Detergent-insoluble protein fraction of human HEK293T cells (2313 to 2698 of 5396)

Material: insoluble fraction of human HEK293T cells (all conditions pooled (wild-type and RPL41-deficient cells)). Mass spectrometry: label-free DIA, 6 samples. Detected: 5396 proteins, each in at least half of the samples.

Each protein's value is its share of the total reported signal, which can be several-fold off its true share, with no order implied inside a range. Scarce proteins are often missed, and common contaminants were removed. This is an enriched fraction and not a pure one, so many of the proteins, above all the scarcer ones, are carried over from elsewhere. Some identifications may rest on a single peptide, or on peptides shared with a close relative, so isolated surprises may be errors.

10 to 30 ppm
Symbol	Accession	Protein name
AARSD1	Q9BTE6	Alanyl-tRNA editing protein Aarsd1
ABCF3	Q9NUQ8	ATP-binding cassette sub-family F member 3
ACOT13	Q9NPJ3	Acyl-coenzyme A thioesterase 13
ACTN1	P12814	Alpha-actinin-1
ACTR5	Q9H9F9	Actin-related protein 5
ADI1	Q9BV57	Acireductone dioxygenase
AKAP17A	Q02040	A-kinase anchor protein 17A
ALG1	Q9BT22	Chitobiosyldiphosphodolichol beta-mannosyltransferase
ANAPC7	Q9UJX3	Anaphase-promoting complex subunit 7
AP1S2	P56377	AP-1 complex subunit sigma-2
AP2A2	O94973	AP-2 complex subunit alpha-2
APEX1	P27695	DNA repair nuclease/redox regulator APEX1
APOBEC3B	Q9UH17	DNA dC->dU-editing enzyme APOBEC-3B
ARGLU1	Q9NWB6	Arginine and glutamate-rich protein 1
ARHGAP1	Q07960	Rho GTPase-activating protein 1
ARHGAP21	Q5T5U3	Rho GTPase-activating protein 21
ARHGEF12	Q9NZN5	Rho guanine nucleotide exchange factor 12
ARL3	P36405	ADP-ribosylation factor-like protein 3
ARMC1	Q9NVT9	Armadillo repeat-containing protein 1
ARMC6	Q6NXE6	Armadillo repeat-containing protein 6
ARRB2	P32121	Beta-arrestin-2
ASPM	Q8IZT6	Abnormal spindle-like microcephaly-associated protein
ATP6V1C1	P21283	V-type proton ATPase subunit C 1
ATP6V1H	Q9UI12	V-type proton ATPase subunit H
ATP7A	Q04656	Copper-transporting ATPase 1
ATXN2	Q99700	Ataxin-2
BBS1	Q8NFJ9	BBSome complex member BBS1
BCAT2	O15382	Branched-chain-amino-acid aminotransferase, mitochondrial
BCKDK	O14874	Branched-chain alpha-ketoacid dehydrogenase kinase
BLMH	Q13867	Bleomycin hydrolase
BRPF3	Q9ULD4	Bromodomain and PHD finger-containing protein 3
C8orf33	Q9H7E9	UPF0488 protein C8orf33
CALCOCO2	Q13137	Calcium-binding and coiled-coil domain-containing protein 2
CAP1	Q01518	Adenylyl cyclase-associated protein 1
CAPN7	Q9Y6W3	Calpain-7
CAPZA2	P47755	F-actin-capping protein subunit alpha-2
CARS2	Q9HA77	Probable cysteine--tRNA ligase, mitochondrial
CBLL1	Q75N03	E3 ubiquitin-protein ligase Hakai
CBX8	Q9HC52	Chromobox protein homolog 8
CCAR1	Q8IX12	Cell division cycle and apoptosis regulator protein 1
CD55	P08174	Complement decay-accelerating factor
CDC42EP1	Q00587	Cdc42 effector protein 1
CDC7	O00311	Cell division cycle 7-related protein kinase
CDK11B	P21127	Cyclin-dependent kinase 11B
CDK5	Q00535	Cyclin-dependent kinase 5
CENPL	Q8N0S6	Centromere protein L
CENPN	Q96H22	Centromere protein N
CEP57	Q86XR8	Centrosomal protein of 57 kDa
CEP97	Q8IW35	Centrosomal protein of 97 kDa
CFAP20	Q9Y6A4	Cilia- and flagella-associated protein 20
CIAO1	O76071	Probable cytosolic iron-sulfur protein assembly protein CIAO1
CIR1	Q86X95	Corepressor interacting with RBPJ 1
CLCN7	P51798	H(+)/Cl(-) exchange transporter 7
CLK2	P49760	Dual specificity protein kinase CLK2
CLK3	P49761	Dual specificity protein kinase CLK3
CNDP2	Q96KP4	Cytosolic non-specific dipeptidase
COPG2	Q9UBF2	Coatomer subunit gamma-2
CORO7	P57737	Coronin-7
COX5A	P20674	Cytochrome c oxidase subunit 5A, mitochondrial
CPEB1	Q9BZB8	Cytoplasmic polyadenylation element-binding protein 1
CPNE1	Q99829	Copine-1
CPNE2	Q96FN4	Copine-2
CRIPT	Q9P021	Cysteine-rich PDZ-binding protein
CSNK1D	P48730	Casein kinase I isoform delta
CSTF1	Q05048	Cleavage stimulation factor subunit 1
CTBP1	Q13363	C-terminal-binding protein 1
CUL2	Q13617	Cullin-2
CUL3	Q13618	Cullin-3
CUX1	P39880	Homeobox protein cut-like 1
CWC15	Q9P013	Spliceosome-associated protein CWC15 homolog
CYB5B	O43169	Cytochrome b5 type B
CYB5R1	Q9UHQ9	NADH-cytochrome b5 reductase 1
CYCS	P99999	Cytochrome c
CYFIP1	Q7L576	Cytoplasmic FMR1-interacting protein 1
CYP51A1	Q16850	Lanosterol 14-alpha demethylase
DAPK1	P53355	Death-associated protein kinase 1
DBNL	Q9UJU6	Drebrin-like protein
DCXR	Q7Z4W1	L-xylulose reductase
DEPDC1B	Q8WUY9	DEP domain-containing protein 1B
DERL1	Q9BUN8	Derlin-1
DGUOK	Q16854	Deoxyguanosine kinase, mitochondrial
DHX29	Q7Z478	ATP-dependent RNA helicase DHX29
DIAPH1	O60610	Protein diaphanous homolog 1
DIAPH3	Q9NSV4	Protein diaphanous homolog 3
DMAC2	Q9NW81	Distal membrane-arm assembly complex protein 2
DNAJB12	Q9NXW2	DnaJ homolog subfamily B member 12
DNAJC13	O75165	DnaJ homolog subfamily C member 13
DNAJC19	Q96DA6	Mitochondrial import inner membrane translocase subunit TIM14
DNAJC7	Q99615	DnaJ homolog subfamily C member 7
DNAJC9	Q8WXX5	DnaJ homolog subfamily C member 9
DNM1	Q05193	Dynamin-1
DPF2	Q92785	Zinc finger protein ubi-d4
DROSHA	Q9NRR4	Ribonuclease 3
DST	Q03001	Dystonin
DTWD2	Q8NBA8	tRNA-uridine aminocarboxypropyltransferase 2
DYNC1LI2	O43237	Cytoplasmic dynein 1 light intermediate chain 2
DYNLT1	P63172	Dynein light chain Tctex-type 1
ECD	O95905	Protein ecdysoneless homolog
ECHDC1	Q9NTX5	Ethylmalonyl-CoA decarboxylase
ECT2	Q9H8V3	Protein ECT2
EIF2B4	Q9UI10	Translation initiation factor eIF2B subunit delta
EIF4A2	Q14240	Eukaryotic initiation factor 4A-II
EIF4E	P06730	Eukaryotic translation initiation factor 4E
EIF4G3	O43432	Eukaryotic translation initiation factor 4 gamma 3
ELAC2	Q9BQ52	Zinc phosphodiesterase ELAC protein 2
EPB41	P11171	Protein 4.1
EPHX1	P07099	Epoxide hydrolase 1
ERCC3	P19447	General transcription and DNA repair factor IIH helicase/translocase subunit XPB
ESYT1	Q9BSJ8	Extended synaptotagmin-1
ESYT2	A0FGR8	Extended synaptotagmin-2
EXO1	Q9UQ84	Exonuclease 1
FAHD2A	Q96GK7	Oxaloacetate tautomerase FAHD2A, mitochondrial
FAM120C	Q9NX05	Constitutive coactivator of PPAR-gamma-like protein 2
FAM193B	Q96PV7	Protein FAM193B
FAM204A	Q9H8W3	Protein FAM204A
FARP2	O94887	FERM, ARHGEF and pleckstrin domain-containing protein 2
FERMT2	Q96AC1	Fermitin family homolog 2
FH	P07954	Fumarate hydratase, mitochondrial
FKBP15	Q5T1M5	FK506-binding protein 15
FKBP1A	P62942	Peptidyl-prolyl cis-trans isomerase FKBP1A
FOXRED1	Q96CU9	FAD-dependent oxidoreductase domain-containing protein 1
GATAD2B	Q8WXI9	Transcriptional repressor p66-beta
GCLM	P48507	Glutamate--cysteine ligase regulatory subunit
GFM2	Q969S9	Ribosome-releasing factor 2, mitochondrial
GFPT1	Q06210	Glutamine--fructose-6-phosphate aminotransferase [isomerizing] 1
GGH	Q92820	Gamma-glutamyl hydrolase
GLOD4	Q9HC38	Glyoxalase domain-containing protein 4
GNAQ	P50148	Guanine nucleotide-binding protein G(q) subunit alpha
GNAZ	P19086	Guanine nucleotide-binding protein G(z) subunit alpha
GPATCH1	Q9BRR8	G patch domain-containing protein 1
GPC1	P35052	Glypican-1
GPHN	Q9NQX3	Gephyrin
GPKOW	Q92917	G-patch domain and KOW motifs-containing protein
GSK3A	P49840	Glycogen synthase kinase-3 alpha
GSR	P00390	Glutathione reductase, mitochondrial
GSTO1	P78417	Glutathione S-transferase omega-1
GTF2B	Q00403	Transcription initiation factor IIB
GTF2F1	P35269	General transcription factor IIF subunit 1
GTPBP8	Q8N3Z3	GTP-binding protein 8
HAGH	Q16775	Hydroxyacylglutathione hydrolase, mitochondrial
HBS1L	Q9Y450	HBS1-like protein
HECTD1	Q9ULT8	E3 ubiquitin-protein ligase HECTD1
HGH1	Q9BTY7	Protein HGH1 homolog
HIC2	Q96JB3	Hypermethylated in cancer 2 protein
HMOX1	P09601	Heme oxygenase 1
HOXB6	P17509	Homeobox protein Hox-B6
HSPA2	P54652	Heat shock-related 70 kDa protein 2
ICE2	Q659A1	Little elongation complex subunit 2
INTS7	Q9NVH2	Integrator complex subunit 7
ITGB1	P05556	Integrin beta-1
JARID2	Q92833	Protein Jumonji
JUN	P05412	Transcription factor Jun
KAT6B	Q8WYB5	Histone acetyltransferase KAT6B
KCTD12	Q96CX2	BTB/POZ domain-containing protein KCTD12
KDM2B	Q8NHM5	Lysine-specific demethylase 2B
KHDRBS3	O75525	KH domain-containing, RNA-binding, signal transduction-associated protein 3
KLF16	Q9BXK1	Krueppel-like factor 16
KLHL12	Q53G59	Kelch-like protein 12
KMT5A	Q9NQR1	N-lysine methyltransferase KMT5A
LAMP1	P11279	Lysosome-associated membrane glycoprotein 1
LDB1	Q86U70	LIM domain-binding protein 1
LETMD1	Q6P1Q0	LETM1 domain-containing protein 1
LMAN2L	Q9H0V9	VIP36-like protein
LMF2	Q9BU23	Lipase maturation factor 2
LPCAT1	Q8NF37	Lysophosphatidylcholine acyltransferase 1
LRRC47	Q8N1G4	Leucine-rich repeat-containing protein 47
LSM7	Q9UK45	U6 snRNA-associated Sm-like protein LSm7
LSM8	O95777	U6 snRNA-associated Sm-like protein LSm8
LSR	Q86X29	Lipolysis-stimulated lipoprotein receptor
LUC7L3	O95232	Luc7-like protein 3
MACROD1	Q9BQ69	ADP-ribose glycohydrolase MACROD1
MAD2L2	Q9UI95	Mitotic spindle assembly checkpoint protein MAD2B
MAGI1	Q96QZ7	Membrane-associated guanylate kinase, WW and PDZ domain-containing protein 1
MAP2K1	Q02750	Dual specificity mitogen-activated protein kinase kinase 1
MAPK1	P28482	Mitogen-activated protein kinase 1
MAPK3	P27361	Mitogen-activated protein kinase 3
MARCHF5	Q9NX47	E3 ubiquitin-protein ligase MARCHF5
MARK3	P27448	MAP/microtubule affinity-regulating kinase 3
MBNL1	Q9NR56	Muscleblind-like protein 1
MCCC1	Q96RQ3	Methylcrotonoyl-CoA carboxylase subunit alpha, mitochondrial
MCCC2	Q9HCC0	Methylcrotonoyl-CoA carboxylase beta chain, mitochondrial
ME2	P23368	NAD-dependent malic enzyme, mitochondrial
MED17	Q9NVC6	Mediator of RNA polymerase II transcription subunit 17
METTL13	Q8N6R0	eEF1A lysine and N-terminal methyltransferase
MFF	Q9GZY8	Mitochondrial fission factor
MGA	Q8IWI9	MAX gene-associated protein
MIDEAS	Q6PJG2	Mitotic deacetylase-associated SANT domain protein
MIF	P14174	Macrophage migration inhibitory factor
MIPEP	Q99797	Mitochondrial intermediate peptidase
MIS18A	Q9NYP9	Protein Mis18-alpha
MLLT10	P55197	Protein AF-10
MPI	P34949	Mannose-6-phosphate isomerase
MPP1	Q00013	55 kDa erythrocyte membrane protein
MRPL28	Q13084	Large ribosomal subunit protein bL28m
MRPL44	Q9H9J2	Large ribosomal subunit protein mL44
MRPL55	Q7Z7F7	Large ribosomal subunit protein mL55
MRPL57	Q9BQC6	Large ribosomal subunit protein mL63
MRPS12	O15235	Small ribosomal subunit protein uS12m
MRPS14	O60783	Small ribosomal subunit protein uS14m
MRPS21	P82921	Small ribosomal subunit protein bS21m
MSI1	O43347	RNA-binding protein Musashi homolog 1
MSL3	Q8N5Y2	MSL complex subunit 3
MSN	P26038	Moesin
MTF2	Q9Y483	Metal-response element-binding transcription factor 2
MTFR2	Q6P444	Mitochondrial fission regulator 2
MTNAP1	Q9BSJ5	Mitochondrial nucleoid-associated protein 1
MTX3	Q5HYI7	Metaxin-3
MVD	P53602	Diphosphomevalonate decarboxylase
MYH14	Q7Z406	Myosin-14
NAE1	Q13564	NEDD8-activating enzyme E1 regulatory subunit
NAF1	Q96HR8	H/ACA ribonucleoprotein complex non-core subunit NAF1
NAPA	P54920	Alpha-soluble NSF attachment protein
NCAPG	Q9BPX3	Condensin complex subunit 3
NCR3LG1	Q68D85	Natural cytotoxicity triggering receptor 3 ligand 1
NDUFAF2	Q8N183	NADH dehydrogenase [ubiquinone] 1 alpha subcomplex assembly factor 2
NDUFB6	O95139	NADH dehydrogenase [ubiquinone] 1 beta subcomplex subunit 6
NDUFS4	O43181	NADH dehydrogenase [ubiquinone] iron-sulfur protein 4, mitochondrial
NDUFV1	P49821	NADH dehydrogenase [ubiquinone] flavoprotein 1, mitochondrial
NEK2	P51955	Serine/threonine-protein kinase Nek2
NENF	Q9UMX5	Neudesin
NFRKB	Q6P4R8	Nuclear factor related to kappa-B-binding protein
NFS1	Q9Y697	Cysteine desulfurase
NFYB	P25208	Nuclear transcription factor Y subunit beta
NFYC	Q13952	Nuclear transcription factor Y subunit gamma
NME7	Q9Y5B8	Nucleoside diphosphate kinase homolog 7
NMNAT1	Q9HAN9	Nicotinamide/nicotinic acid mononucleotide adenylyltransferase 1
NOTCH2	Q04721	Neurogenic locus notch homolog protein 2
NRM	Q8IXM6	Nurim
NSMCE1	Q8WV22	Non-structural maintenance of chromosomes element 1 homolog
NUDT16L1	Q9BRJ7	Tudor-interacting repair regulator protein
NUP188	Q5SRE5	Nucleoporin NUP188
OBSL1	O75147	Obscurin-like protein 1
ORC3	Q9UBD5	Origin recognition complex subunit 3
ORC4	O43929	Origin recognition complex subunit 4
P3H1	Q32P28	Prolyl 3-hydroxylase 1
PAFAH1B3	Q15102	Platelet-activating factor acetylhydrolase IB subunit alpha1
PATZ1	Q9HBE1	POZ-, AT hook-, and zinc finger-containing protein 1
PDXDC1	Q6P996	Pyridoxal-dependent decarboxylase domain-containing protein 1
PEBP1	P30086	Phosphatidylethanolamine-binding protein 1
PFKM	P08237	ATP-dependent 6-phosphofructokinase, muscle type
PGM1	P36871	Phosphoglucomutase-1
PHLDB2	Q86SQ0	Pleckstrin homology-like domain family B member 2
PI4KA	P42356	Phosphatidylinositol 4-kinase alpha
PLCL1/PLCL2	Q15111	Inactive phospholipase C-like protein 1
PMVK	Q15126	Phosphomevalonate kinase
PNKP	Q96T60	Bifunctional polynucleotide phosphatase/kinase
POLA1	P09884	DNA polymerase alpha catalytic subunit
POLD2	P49005	DNA polymerase delta subunit 2
POLR3B	Q9NW08	DNA-directed RNA polymerase III subunit RPC2
POLR3D	P05423	DNA-directed RNA polymerase III subunit RPC4
POLR3K	Q9Y2Y1	DNA-directed RNA polymerase III subunit RPC10
POM121	Q96HA1	Nuclear envelope pore membrane protein POM 121
POT1	Q9NUX5	Protection of telomeres protein 1
PPFIBP1	Q86W92	Liprin-beta-1
PPP1R10	Q96QC0	Serine/threonine-protein phosphatase 1 regulatory subunit 10
PPP1R8	Q12972	Nuclear inhibitor of protein phosphatase 1
PPP6R3	Q5H9R7	Serine/threonine-protein phosphatase 6 regulatory subunit 3
PQBP1	O60828	Polyglutamine-binding protein 1
PREPL	Q4J6C6	Prolyl endopeptidase-like
PRKAB1	Q9Y478	5'-AMP-activated protein kinase subunit beta-1
PRMT3	O60678	Protein arginine N-methyltransferase 3
PRPF18	Q99633	Pre-mRNA-splicing factor 18
PRPSAP2	O60256	Phosphoribosyl pyrophosphate synthase-associated protein 2
PSMB7	Q99436	Proteasome subunit beta type-7
PSMC6	P62333	26S proteasome regulatory subunit 10B
PSME3	P61289	Proteasome activator complex subunit 3
PSPC1	Q8WXF1	Paraspeckle component 1
PTGES2	Q9H7Z7	Prostaglandin E synthase 2
PTPN13	Q12923	Tyrosine-protein phosphatase non-receptor type 13
PTRH2	Q9Y3E5	Peptidyl-tRNA hydrolase 2, mitochondrial
QPCTL	Q9NXS2	Glutaminyl-peptide cyclotransferase-like protein
QRSL1	Q9H0R6	Glutamyl-tRNA(Gln) amidotransferase subunit A, mitochondrial
RAB10	P61026	Ras-related protein Rab-10
RAB33B	Q9H082	Ras-related protein Rab-33B
RAB3GAP1	Q15042	Rab3 GTPase-activating protein catalytic subunit
RAB3GAP2	Q9H2M9	Rab3 GTPase-activating protein non-catalytic subunit
RABGGTB	P53611	Geranylgeranyl transferase type-2 subunit beta
RAF1	P04049	RAF proto-oncogene serine/threonine-protein kinase
RBPJ	Q06330	Recombining binding protein suppressor of hairless
RFX1	P22670	MHC class II regulatory factor RFX1
RHOG	P84095	Rho-related GTP-binding protein RhoG
RLF	Q13129	Zinc finger protein Rlf
RNASEH2A	O75792	Ribonuclease H2 subunit A
RPP25L	Q8N5L8	Ribonuclease P protein subunit p25-like protein
RPP40	O75818	Ribonuclease P protein subunit p40
RPS26P11	Q5JNZ5	Putative ribosomal protein eS26-like
RRAGC	Q9HB90	Ras-related GTP-binding protein C
RRM1	P23921	Ribonucleoside-diphosphate reductase large subunit
RRN3	Q9NYV6	RNA polymerase I-specific transcription initiation factor RRN3
RSRC2	Q7L4I2	Arginine/serine-rich coiled-coil protein 2
RUFY1	Q96T51	RUN and FYVE domain-containing protein 1
S100A14	Q9HCY8	Protein S100-A14
SCO2	O43819	Protein SCO2 homolog, mitochondrial
SEC11A	P67812	Signal peptidase complex catalytic subunit SEC11A
SEC22B	O75396	Vesicle-trafficking protein SEC22b
SEC63	Q9UGP8	Translocation protein SEC63 homolog
SEPTIN11	Q9NVA2	Septin-11
SEPTIN7	Q16181	Septin-7
SGPL1	O95470	Sphingosine-1-phosphate lyase 1
SH3GL1	Q99961	Endophilin-A2
SH3GLB1	Q9Y371	Endophilin-B1
SLC2A7	Q6PXP3	Solute carrier family 2, facilitated glucose transporter member 7
SLF2	Q8IX21	SMC5-SMC6 complex localization factor protein 2
SMARCA2	P51531	SWI/SNF-related matrix-associated actin-dependent regulator of chromatin subfamily A member 2
SNAP23	O00161	Synaptosomal-associated protein 23
SNAP29	O95721	Synaptosomal-associated protein 29
SNAP47	Q5SQN1	Synaptosomal-associated protein 47
SNF8	Q96H20	Vacuolar-sorting protein SNF8
SNX27	Q96L92	Sorting nexin-27
SNX6	Q9UNH7	Sorting nexin-6
SP3	Q02447	Transcription factor Sp3
SPECC1	Q5M775	Cytospin-B
SPICE1	Q8N0Z3	Spindle and centriole-associated protein 1
SPRYD4	Q8WW59	SPRY domain-containing protein 4
SPTLC1	O15269	Serine palmitoyltransferase 1
SRSF11	Q05519	Serine/arginine-rich splicing factor 11
SSX2IP	Q9Y2D8	Afadin- and alpha-actinin-binding protein
STK25	O00506	Serine/threonine-protein kinase 25
STOM	P27105	Stomatin
STX17	P56962	Syntaxin-17
STX5	Q13190	Syntaxin-5
STXBP3	O00186	Syntaxin-binding protein 3
TAF15	Q92804	TATA-binding protein-associated factor 2N
TAF9B	Q9HBM6	Transcription initiation factor TFIID subunit 9B
TBC1D23	Q9NUY8	TBC1 domain family member 23
TERF2	Q15554	Telomeric repeat-binding factor 2
TFCP2	Q12800	Alpha-globin transcription factor CP2
TGS1	Q96RS0	Trimethylguanosine synthase
THOC6	Q86W42	THO complex subunit 6
THOC7	Q6I9Y2	THO complex subunit 7
TLE4	Q04727	Transducin-like enhancer protein 4
TMED10	P49755	Transmembrane emp24 domain-containing protein 10
TMED9	Q9BVK6	Transmembrane emp24 domain-containing protein 9
TMEM192	Q8IY95	Transmembrane protein 192
TMEM214	Q6NUQ4	Transmembrane protein 214
TMEM30A	Q9NV96	Cell cycle control protein 50A
TMOD3	Q9NYL9	Tropomodulin-3
TMX3	Q96JJ7	Protein disulfide-isomerase TMX3
TNRC18	O15417	Trinucleotide repeat-containing gene 18 protein
TOP1MT	Q969P6	DNA topoisomerase I, mitochondrial
TOP3A	Q13472	DNA topoisomerase 3-alpha
TOPBP1	Q92547	DNA topoisomerase 2-binding protein 1
TPP1	O14773	Tripeptidyl-peptidase 1
TRIM27	P14373	Zinc finger protein RFP
TRO	Q12816	Trophinin
TRRAP	Q9Y4A5	Transformation/transcription domain-associated protein
TRUB1	Q8WWH5	Pseudouridylate synthase TRUB1
TSFM	P43897	Elongation factor Ts, mitochondrial
TSNAX	Q99598	Translin-associated protein X
TST	Q16762	Thiosulfate sulfurtransferase
TTC5	Q8N0Z6	Tetratricopeptide repeat protein 5
TYK2	P29597	Non-receptor tyrosine-protein kinase TYK2
UBE2O	Q9C0C9	(E3-independent) E2 ubiquitin-conjugating enzyme
UQCRB	P14927	Cytochrome b-c1 complex subunit 7
UQCRFS1	P47985	Cytochrome b-c1 complex subunit Rieske, mitochondrial
USP11	P51784	Ubiquitin carboxyl-terminal hydrolase 11
USP14	P54578	Ubiquitin carboxyl-terminal hydrolase 14
VAPB	O95292	Vesicle-associated membrane protein-associated protein B/C
VCL	P18206	Vinculin
VPS33A	Q96AX1	Vacuolar protein sorting-associated protein 33A
VPS33B	Q9H267	Vacuolar protein sorting-associated protein 33B
VRK2	Q86Y07	Serine/threonine-protein kinase VRK2
VRK3	Q8IV63	Serine/threonine-protein kinase VRK3
WASHC2C	Q9Y4E1	WASH complex subunit 2C
WDR55	Q9H6Y2	WD repeat-containing protein 55
WDR82	Q6UXN9	WD repeat-containing protein 82
WRNIP1	Q96S55	ATPase WRNIP1
YJU2B	P13994	Probable splicing factor YJU2B
ZBTB11	O95625	Zinc finger and BTB domain-containing protein 11
ZC3H13	Q5T200	Zinc finger CCCH domain-containing protein 13
ZC3H3	Q8IXZ2	Zinc finger CCCH domain-containing protein 3
ZCCHC10	Q8TBK6	Zinc finger CCHC domain-containing protein 10
ZCCHC3	Q9NUD5	Zinc finger CCHC domain-containing protein 3
ZCCHC7	Q8N3Z6	Zinc finger CCHC domain-containing protein 7
ZCRB1	Q8TBF4	Zinc finger CCHC-type and RNA-binding motif-containing protein 1
ZMYM2	Q9UBW7	Zinc finger MYM-type protein 2
ZMYND11	Q15326	Zinc finger MYND domain-containing protein 11
ZMYND8	Q9ULU4	MYND-type zinc finger-containing chromatin reader ZMYND8
ZNF318	Q5VUA4	Zinc finger protein 318
ZNF362	Q5T0B9	Zinc finger protein 362
ZNF462	Q96JM2	Zinc finger protein 462
ZNF581	Q9P0T4	Zinc finger protein 581
ZNF644	Q9H582	Zinc finger protein 644
ZNF703	Q9H7S9	Zinc finger protein 703
ZNHIT6	Q9NWK9	Box C/D snoRNA protein 1
ZW10	O43264	Centromere/kinetochore protein zw10 homolog